## Oryza sativa Os07g0485100 (Beta-ureidopropionase)

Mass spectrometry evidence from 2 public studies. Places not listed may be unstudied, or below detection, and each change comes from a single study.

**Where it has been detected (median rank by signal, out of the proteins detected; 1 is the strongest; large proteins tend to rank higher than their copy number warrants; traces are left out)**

* shoot (Oryza sativa with Rhizoctonia solani) | rank 1800 of 4300 (1 study)
* shoot | rank 2200 of 4300 (1 study)
* leaf | rank 3300 of 6200 (1 study)